# Homo sapiens METAP1D (Methionine aminopeptidase 1D, mitochondrial) [Q6UB28]

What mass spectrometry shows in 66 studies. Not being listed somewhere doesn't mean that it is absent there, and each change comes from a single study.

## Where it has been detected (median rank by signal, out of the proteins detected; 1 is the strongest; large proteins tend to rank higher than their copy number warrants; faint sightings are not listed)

• BT40 cells — #2700 of 4600 (1 study)
• bone marrow plasma cells — #2600 of 3900 (1 study)
• differentiated neural progenitor cells — #3300 of 5900 (1 study)
• Huh7 cells (Homo sapiens with MERS coronavirus) — #3600 of 6900 (1 study)
• MEG-01 cells — #4300 of 7400 (1 study)
• heart left ventricle — #4100 of 6800 (2 studies, 3100 to 5200)
• proximal tubular epithelial cells — #4000 of 6400 (1 study)
• Huh7 cells — #4400 of 7400 (3 studies, 3700 to 6500)
• brain — #4100 of 6300 (1 study)
• HepG2 cells — #4600 of 8000 (6 studies, 3000 to 6000)
• HCT116 cells — #4800 of 8500 (2 studies, 3700 to 5800)
• U1 cells (Homo sapiens with Human immunodeficiency virus 1) — #4200 of 6400 (1 study)
• OVCAR-3 cells — #4500 of 7300 (1 study)
• OV231 cells — #4500 of 7200 (1 study)
• 1321N1 cells — #5600 of 11000 (1 study)
• colorectal cancer organoids — #4300 of 6400 (1 study)
• liver — #4800 of 7500 (2 studies, 4700 to 5000)
• HEK293 cells — #5100 of 8200 (3 studies, 4900 to 6300)
• SK-MEL-28 cells — #5900 of 11000 (1 study)
• SW480 cells — #5300 of 8500 (1 study)
• A-498 cells — #5000 of 7400 (1 study)
• U2OS cells — #5400 of 8700 (1 study)
• HEK293T cells — #5700 of 8600 (3 studies, 5400 to 7000)
• HAP1 cells — #5800 of 9000 (2 studies, 5400 to 6300)
• iPSC-derived macrophages — #6200 of 9100 (1 study)
• MDA-MB-231 cells — #6400 of 9500 (2 studies, 6300 to 6500)
• LS180 cells — #7200 of 11000 (1 study)

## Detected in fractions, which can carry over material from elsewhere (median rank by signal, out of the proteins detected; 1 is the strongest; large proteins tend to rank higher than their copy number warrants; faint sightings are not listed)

• angular gyrus, sarkosyl-insoluble fraction — #1200 of 7500 (1 study)

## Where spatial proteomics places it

• mitochondrion — NCI-H2009 cells, Flp-In 293 cells, MRC-5 cells, HEK293 cells
• mitochondrial matrix — HCC827 cells, NCI-H322 cells

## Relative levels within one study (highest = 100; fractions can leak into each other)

• ALL-PO cells 100, SEM cells 80, MN-60 cells 76, Kasumi-2 cells 74, down to COG-LL-394h cells 36

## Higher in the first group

• cortical organoids (IDMA medium) vs undifferentiated iPSCs — 10-week cortical organoids differentiated from human induced pluripotent stem cells vs human induced pluripotent stem cells (UCLiOO017-A-1 line) — quantified only in IDMA organoid (n=3)
• ATP5F1B knockout vs wild type — human HEK293 cells — 1.5x (n=3)
• hypoxia (1% O2, 1 week) vs normoxia (21% O2) — human HEK293 wild-type cells — 1.7x (n=3)
• narciclasine (24 h) vs DMSO — human HMC3 microglial cells — 2.1x (n=3)
• Torin2 (24 h) vs DMSO — human HMC3 microglial cells — 2.4x (n=3)
• Inflachromene (5 days) vs untreated — proliferative early-passage human IMR90 lung fibroblasts — quantified only in Inflachromene (n=3)
• day 8 vs day 0 of neuronal differentiation — H9 human embryonic stem cells differentiating into induced neurons by NGN2 induction — 1.4x (n=2)
• ATG12 knockout vs wild type — day-12 induced neurons derived from human H9 embryonic stem cells — 1.3x (n=3)
• passage 0 vs day 17 of differentiation — human induced pluripotent stem cells differentiated into keratinocytes in culture — 2x (n=5)
• day 13 of differentiation vs day 0 iPSCs — human Ff-I01 iPSCs differentiated into hepatocyte-like cells in 2D culture — 1.8x (n=3)
• day 17 of differentiation vs day 0 iPSCs — human Ff-I01 iPSCs differentiated into hepatocyte-like cells in 2D culture — 2.2x (n=2)
• E14 (1 µM, 18 h) vs DMSO — human MM.1S multiple myeloma cells — 1.6x (n=4)
• ALKAL2 with lorlatinib vs ALKAL2 alone, 24 h — human NB1 neuroblastoma cells — 1.4x (n=2)
• 500 nM brequinar (7 days) vs DMSO — human PaTu-8902 pancreatic cancer cells — 1.6x (n=3)
• 5 uM brequinar (7 days) vs DMSO — human PaTu-8902 pancreatic cancer cells — 1.4x (n=3)
• olaparib plus abiraterone vs olaparib alone (24 h) — patient-derived organoids from metastatic prostate cancer (line B110L) — 2x (n=2)
• STAU1 knockdown vs control — human RD embryonal rhabdomyosarcoma cells — 1.6x (n=3)
• rosiglitazone vs DMSO (8 days) — in vitro differentiated human SGBS adipocytes — 1.6x (n=3)
• differentiation for 10 days vs undifferentiated, wild type — human SH-SY5Y neuroblastoma cells — quantified only in WT differentiated 10 (n=3)
• DON vs untreated — human U1 promonocytic cells latently infected with HIV-1 — 1.5x (n=3)
• DON plus prostratin vs untreated — human U1 promonocytic cells latently infected with HIV-1 — 1.4x (n=3)
• temozolomide for 6 days vs untreated — human U251 glioblastoma cells under continuous temozolomide treatment — 1.6x (n=5)
• temozolomide for 10 days vs untreated — human U251 glioblastoma cells under continuous temozolomide treatment — 1.6x (n=5)

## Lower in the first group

• 22Rv1 prostate cancer cells vs benign RWPE-1 cells, both in MEM — human 22Rv1 prostate cancer cells vs human RWPE-1 benign prostate epithelial cells — quantified only in RWPE-1 MEM (n=3)
• indisulam (24 h) vs DMSO — human HCT116 cells — 2.1x (n=6)
• MLN4924 (2 µM, 24 h) vs DMSO — human HEK293T cells — 1.6x (n=3)
• replicative senescent vs proliferative cells — human IMR90 lung fibroblasts — 2.2x (n=4)
• PC3 prostate cancer cells vs benign RWPE-1 cells, both in MEM — human PC3 prostate cancer cells vs human RWPE-1 benign prostate epithelial cells — 2.6x (n=3)
• JNJ-64619178 plus indisulam (96 h) vs DMSO — human PSN1 pancreatic cancer cells — 5.7x (n=8)
• hypoxia vs normoxia, both at pH 7.4 — human SW1222 colorectal cancer cells — 2.4x (n=3)
• 1 nM R1881 for 28 h vs DMSO — human VCaP prostate cancer cells after 2 days in hormone-deprived medium — 2.1x (n=3)

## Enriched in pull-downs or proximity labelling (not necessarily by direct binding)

• AFG3L2-His pull-down vs cells without His-tagged bait — anti-His pull-downs from human HEK293T Flp-In T-REx cells after DSP cross-linking and digitonin lysis — 3.3x (n=4)
• AFG3L2 E408Q-His pull-down vs cells without His-tagged bait — anti-His pull-downs from human HEK293T Flp-In T-REx cells after DSP cross-linking and digitonin lysis — 2.8x (n=4)

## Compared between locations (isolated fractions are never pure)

• primary adipocytes vs stromal vascular fraction — Homo sapiens — 1.5x higher (n=7)